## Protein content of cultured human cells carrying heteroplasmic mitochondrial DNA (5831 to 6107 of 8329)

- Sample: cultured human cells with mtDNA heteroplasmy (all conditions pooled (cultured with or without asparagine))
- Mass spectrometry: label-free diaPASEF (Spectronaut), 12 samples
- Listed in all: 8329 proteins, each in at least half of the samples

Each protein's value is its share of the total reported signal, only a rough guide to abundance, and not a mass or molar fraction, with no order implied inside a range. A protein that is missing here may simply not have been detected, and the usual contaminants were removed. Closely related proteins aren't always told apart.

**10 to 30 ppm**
Beta-actin-like protein 2 (ACTBL2); Actin-related protein 5 (ACTR5); Actin-related protein 6 (ACTR6); Disintegrin and metalloproteinase domain-containing protein 19 (ADAM19); ADAMTS-like protein 4 (ADAMTSL4); Adenylate cyclase type 6 (ADCY6); Arf-GAP with GTPase, ANK repeat and PH domain-containing protein 1 (AGAP1); Arf-GAP with GTPase, ANK repeat and PH domain-containing protein 3 (AGAP3); Protein argonaute-3 (AGO3).
A-kinase anchor protein 11 (AKAP11); N-acetylglucosamine-6-phosphate deacetylase (AMDHD2); Ankyrin repeat domain-containing protein 11 (ANKRD11); Serine/threonine-protein phosphatase 6 regulatory ankyrin repeat subunit A (ANKRD28); Ankyrin repeat domain-containing protein 46 (ANKRD46); Anosmin-1 (ANOS1); AP-4 complex subunit epsilon-1 (AP4E1); Rho guanine nucleotide exchange factor 28 (ARHGEF28); Armadillo repeat-containing protein 5 (ARMC5).
Ankyrin repeat and SOCS box protein 6 (ASB6); Aspartate beta-hydroxylase domain-containing protein 1 (ASPHD1); Cyclic AMP-dependent transcription factor ATF-6 alpha (ATF6); Cyclic AMP-dependent transcription factor ATF-7 (ATF7); Autophagy-related protein 2 homolog B (ATG2B); cDNA, FLJ93569, highly similar to Homo sapiens synaptotagmin-like 4 (granuphilin-a) (SYTL4), mRNA (B2R7R4); cDNA, FLJ94229, highly similar to Homo sapiens heterogeneous nuclear ribonucleoprotein L (HNRPL),mRNA (B2R959); cDNA FLJ10953 fis, clone PLACE1000380, highly similar to Zinc finger CCCH domain-containing protein 13 (B3KMG8); B-cell lymphoma/leukemia 10 (BCL10).
Apoptosis regulator Bcl-2 (BCL2); Bifunctional apoptosis regulator (BFAR); Bridging integrator 3 (BIN3); Biogenesis of lysosome-related organelles complex 1 subunit 4 (BLOC1S4); Biogenesis of lysosome-related organelles complex 1 subunit 6 (BLOC1S6); Zinc finger protein basonuclin-2 (BNC2); Bromodomain and WD repeat-containing protein 1 (BRWD1); Uncharacterized protein C1orf159 (C1orf159); UPF0415 protein C7orf25 (C7orf25).
Calcium-binding and coiled-coil domain-containing protein 1 (CALCOCO1); Calcium/calmodulin-dependent protein kinase kinase 2 (CAMKK2); Coiled-coil domain-containing protein 102A (CCDC102A); Coiled-coil domain-containing protein 186 (CCDC186); Coiled-coil domain-containing protein 9 (CCDC9); Cyclin-A2 (CCNA2); G2/mitotic-specific cyclin-B1 (CCNB1); Cyclin-T1 (CCNT1); Cyclin-T2 (CCNT2).
CDC42 small effector protein 1 (CDC42SE1); Cell division cycle-associated 7-like protein (CDCA7L); Cerebellar degeneration-related protein 2 (CDR2); Chromodomain Y-like protein 2 (CDYL2); Ceramide synthase 6 (CERS6); Chromatin accessibility complex protein 1 (CHRAC1); Battenin (CLN3); Cx9C motif-containing protein 4 (CMC4); Cap-specific mRNA (nucleoside-2'-O-)-methyltransferase 2 (CMTR2).
CCR4-NOT transcription complex subunit 11 (CNOT11); Cytochrome c oxidase assembly factor 7 (COA7); Cytochrome c oxidase subunit 7A2-like, mitochondrial (COX7A2L); Cytoplasmic polyadenylation element-binding protein 4 (CPEB4); Protein cereblon (CRBN); Cyclic AMP-responsive element-binding protein 5 (CREB5); Carboxy-terminal domain RNA polymerase II polypeptide A small phosphatase 1 (CTDSP1); CTD small phosphatase-like protein (CTDSPL); Protein CUSTOS (CUSTOS).
CXXC-type zinc finger protein 5 (CXXC5); Dapper homolog 1 (DACT1); Triacylglycerol hydrolase DDHD2 (DDHD2); ATP-dependent RNA helicase DDX19B (DDX19B); C-myc promoter-binding protein (DENND4A); Deubiquitinase DESI2 (DESI2); Dehydrodolichyl diphosphate synthase complex subunit DHDDS (DHDDS); DnaJ homolog subfamily B member 5 (DNAJB5); Deoxyribonuclease-1-like 1 (DNASE1L1).
DNL-type zinc finger protein (DNLZ); Dedicator of cytokinesis protein 1 (DOCK1); Dopey family member 1, isoform CRA_a (DOPEY1); Dihydropyrimidine dehydrogenase [NADP(+)] (DPYD); Sister chromatid cohesion protein DCC1 (DSCC1); Dual specificity tyrosine-phosphorylation-regulated kinase 1A (DYRK1A); Ephrin-A5 (EFNA5); ETS-related transcription factor Elf-2 (ELF2); ER membrane protein complex subunit 10 (EMC10).
Epithelial membrane protein 3 (EMP3); Mitochondrial enolase superfamily member 1 (ENOSF1); ERO1-like protein beta (ERO1B); Protein FAM32A (FAM32A); F-box/WD repeat-containing protein 11 (FBXW11); Choline/ethanolamine transporter FLVCR1 (FLVCR1); Flavin-containing monooxygenase 3 (FMO3); Forkhead box protein P4 (FOXP4); Fascin (FSCN1).
Furin (FURIN); Grancalcin (GCA); Glycine dehydrogenase (decarboxylating), mitochondrial (GLDC); Glutamine synthetase (GLUL); G patch domain-containing protein 1 (GPATCH1); Glutathione peroxidase 3 (GPX3); Glutathione S-transferase C-terminal domain-containing protein (GSTCD); Glutathione S-transferase Mu 2 (GSTM2); 5-taurinomethyluridine-[tRNA] synthase subunit GTPB3, mitochondrial (GTPBP3).
Beta-glucuronidase (GUSB); HAUS augmin-like complex subunit 4 (HAUS4); HHIP-like protein 1 (HHIPL1); Abasic site processing protein HMCES (HMCES); High mobility group protein HMGI-C (HMGA2); Non-histone chromosomal protein HMG-17 (HMGN2); Intraflagellar transport protein 27 homolog (IFT27); Intraflagellar transport protein 57 homolog (IFT57); Interleukin-10 receptor subunit beta (IL10RB).
Interleukin-17 receptor A (IL17RA); Mitochondrial inner membrane protease subunit 2 (IMMP2L); Inhibitor of growth protein 3 (ING3); Integrator complex subunit 15 (INTS15); Junction-mediating and -regulatory protein (JMY); Histone acetyltransferase KAT6B (KAT6B); BTB/POZ domain-containing protein KCTD9 (KCTD9); Lysine-specific histone demethylase 2 (KDM1B); Lysine-specific demethylase 5A (KDM5A).
Kelch domain-containing protein 8B (KLHDC8B); Small kinetochore-associated protein (KNSTRN); Protein KTI12 homolog (KTI12); Galectin-related protein (LGALSL); Phospholysine phosphohistidine inorganic pyrophosphate phosphatase (LHPP); DNA ligase 4 (LIG4); Leucine-rich repeat-containing protein 42 (LRRC42); Volume-regulated anion channel subunit LRRC8D (LRRC8D); Protein LZIC (LZIC).
Membrane-associated guanylate kinase, WW and PDZ domain-containing protein 3 (MAGI3); Alpha-mannosidase 2C1 (MAN2C1); Dual specificity mitogen-activated protein kinase kinase 7 (MAP2K7); Mitogen-activated protein kinase kinase kinase kinase 3 (MAP4K3); Mitogen-activated protein kinase 8 (MAPK8); MAP kinase-activated protein kinase 2 (MAPKAPK2); Microtubule-associated protein RP/EB family member 3 (MAPRE3); Meiosis regulator and mRNA stability factor 1 (MARF1); MARVEL domain-containing protein 2 (MARVELD2).
Microtubule-associated serine/threonine-protein kinase 2 (MAST2); Methylmalonyl-CoA epimerase, mitochondrial (MCEE); Mediator of RNA polymerase II transcription subunit 11 (MED11); Mediator of RNA polymerase II transcription subunit 24 (MED24); Misshapen-like kinase 1 (MINK1); Uncharacterized protein MISP3 (MISP3); Protein AF1q (MLLT11); Matrix metalloproteinase-15 (MMP15); Max-binding protein MNT (MNT).
Molybdenum cofactor biosynthesis protein 1 (MOCS1); Vacuolar fusion protein MON1 homolog B (MON1B); Mitochondrial peptide methionine sulfoxide reductase (MSRA); Mitochondrial fission regulator 1 (MTFR1); Phosphatidylinositol-3-phosphate phosphatase MTMR1 (MTMR1); Mitochondrial nucleoid-associated protein 1 (MTNAP1); N-acylethanolamine-hydrolyzing acid amidase (NAAA); Nucleus accumbens-associated protein 2 (NACC2); Kinetochore protein NDC80 homolog (NDC80).
NADH dehydrogenase (ubiquinone) complex I, assembly factor 6 (NDUFAF6); Adaptin ear-binding coat-associated protein 1 (NECAP1); Endonuclease 8-like 3 (NEIL3); Nuclear factor of activated T-cells 5 (NFAT5); Actin remodeling regulator NHS (NHS); Carboxyl-terminal PDZ ligand of neuronal nitric oxide synthase protein (NOS1AP); RNA-binding protein Nova-1 (NOVA1); Nuclear receptor-binding protein 2 (NRBP2); Netrin-4 (NTN4).
Oxidized purine nucleoside triphosphate hydrolase (NUDT1); Bis(5'-nucleosyl)-tetraphosphatase [asymmetrical] (NUDT2); Pre-B-cell leukemia transcription factor 3 (PBX3); Protocadherin gamma-B4 (PCDHGB4); Peroxisomal membrane protein PEX16 (PEX16); GPI inositol-deacylase (PGAP1); PHD finger protein 1 (PHF1); E3 SUMO-protein ligase PIAS4 (PIAS4); GPI alpha-1,4-mannosyltransferase I, catalytic subunit (PIGM).
Phosphatidylinositol N-acetylglucosaminyltransferase subunit Q (PIGQ); Membrane-associated phosphatidylinositol transfer protein 1 (PITPNM1); Pleckstrin homology domain-containing family G member 3 (PLEKHG3); Perilipin-2 (PLIN2); Plexin-B1 (PLXNB1); Mismatch repair endonuclease PMS2 (PMS2); Pyridoxine-5'-phosphate oxidase (PNPO); Pogo transposable element with KRAB domain (POGK); DNA polymerase beta (POLB).
Protein O-mannosyl-transferase 1 (POMT1); Phosphopantothenoylcysteine decarboxylase (PPCDC); 5'-AMP-activated protein kinase catalytic subunit alpha-2 (PRKAA2); Vitamin K-dependent protein S (PROS1); Proteasome subunit beta type-9 (PSMB9); Pseudouridine-5'-phosphatase (PUDP); Glutamine and serine rich 1 (QSER1); Queuine tRNA-ribosyltransferase accessory subunit 2 (QTRT2); R3H and coiled-coil domain-containing protein 1 (R3HCC1).
Geranylgeranyl transferase type-2 subunit alpha (RABGGTA); Ras association domain-containing protein 7 (RASSF7); Receptor expression-enhancing protein 2 (REEP2); Receptor expression-enhancing protein 6 (REEP6); Rhomboid domain-containing protein 3 (RHBDD3); Ras and Rab interactor 1 (RIN1); Serine/threonine-protein kinase RIO1 (RIOK1); Ras-related GTP-binding protein B (RRAGB); Stearoyl-CoA desaturase 5 (SCD5).
Polycomb protein SCMH1 (SCMH1); Serine dehydratase-like (SDSL); Semaphorin-4C (SEMA4C); Sentrin-specific protease 2 (SENP2); Histone-lysine N-methyltransferase SETDB1 (SETDB1); Sideroflexin-5 (SFXN5); SUMO-interacting motif-containing protein 1 (SIMC1); Spindle and kinetochore-associated protein 3 (SKA3); Solute carrier family 12 member 6 (SLC12A6).
Mitochondrial adenyl nucleotide antiporter SLC25A25 (SLC25A25); Mitochondrial S-adenosylmethionine carrier protein (SLC25A26); Solute carrier family 35 member F6 (SLC35F6); Proton-coupled amino acid transporter 1 (SLC36A1); Slit homolog 2 protein (SLIT2); Nonsense-mediated mRNA decay factor SMG7 (SMG7); Histone-lysine N-methyltransferase SMYD3 (SMYD3); Sorting nexin-30 (SNX30); Sorting nexin-8 (SNX8).
SRR1-like protein (SRRD); Sulfiredoxin-1 (SRXN1); Protein phosphatase Slingshot homolog 3 (SSH3); Suppression of tumorigenicity 7 (ST7); STARD3 N-terminal-like protein (STARD3NL); Signal transducer and activator of transcription 5B (STAT5B); Suppressor of fused homolog (SUFU); Cytochrome c oxidase assembly protein COX16 homolog, mitochondrial (SYNJ2BP-COX16); Synergin gamma (SYNRG).
SUZ RNA-binding domain-containing (SZRD1); Transcription initiation factor TFIID subunit 10 (TAF10); TAF5-like RNA polymerase II p300/CBP-associated factor-associated factor 65 kDa subunit 5L (TAF5L); Serine/threonine-protein kinase TAO3 (TAOK3); Deoxyribonuclease TATDN1 (TATDN1); Transcription elongation factor A protein-like 4 (TCEAL4); Transcription factor 12 (TCF12); Threonine synthase-like 1 (THNSL1); Mitochondrial import inner membrane translocase subunit Tim10 B (TIMM10B).
Metalloproteinase inhibitor 1 (TIMP1); TERF1-interacting nuclear factor 2 (TINF2); TLE family member 5 (TLE5); Serine/threonine-protein kinase tousled-like 2 (TLK2); Transmembrane protein 101 (TMEM101); Transmembrane protein 120B (TMEM120B); E3 ubiquitin-protein ligase TM129 (TMEM129); Transmembrane protein 248 (TMEM248); Transmembrane protein 263 (TMEM263).
DGAT1/2-independent enzyme synthesizing storage lipids (TMEM68); E3 ubiquitin-protein ligase TRIM65 (TRIM65); TSC22 domain family protein 4 (TSC22D4); Tetratricopeptide repeat protein 21B (TTC21B); Tetratricopeptide repeat protein 28 (TTC28); Titin (TTN); Gamma-tubulin complex component 4 (TUBGCP4); Tumor suppressor candidate 2 (TUSC2); S-adenosyl-L-methionine-dependent tRNA 4-demethylwyosine synthase TYW1 (TYW1).
Ubiquitin-associated domain-containing protein 1 (UBAC1); Ubiquitin-associated and SH3 domain-containing protein B (UBASH3B); Ubiquitin-conjugating enzyme E2 H (UBE2H); Ubiquitin-conjugating enzyme E2 S (UBE2S); UbiA prenyltransferase domain-containing protein 1 (UBIAD1); Uridine-cytidine kinase 2 (UCK2); Uridine-cytidine kinase-like 1 (UCKL1); Ubiquitin carboxyl-terminal hydrolase 36 (USP36); Actin nucleation-promoting factor WASL (WASL).
WD repeat-containing protein 41 (WDR41); WD repeat-containing protein 7 (WDR7); WD repeat-containing protein 91 (WDR91); Serine/threonine-protein kinase WNK1 (WNK1); Protein Wnt-5a (WNT5A); Protein yippee-like 5 (YPEL5); Zinc finger BED domain-containing protein 6 (ZBED6); Zinc finger and BTB domain-containing protein 2 (ZBTB2); Zinc finger and BTB domain-containing protein 21 (ZBTB21).
Zinc finger CCHC domain-containing protein 9 (ZCCHC9); Zinc finger CCHC-type and RNA-binding motif-containing protein 1 (ZCRB1); Zinc finger homeobox protein 4 (ZFHX4); Zinc finger CCCH-type with G patch domain-containing protein (ZGPAT); Zinc finger protein 292 (ZNF292); Zinc finger protein 740 (ZNF740); Box C/D snoRNA protein 1 (ZNHIT6).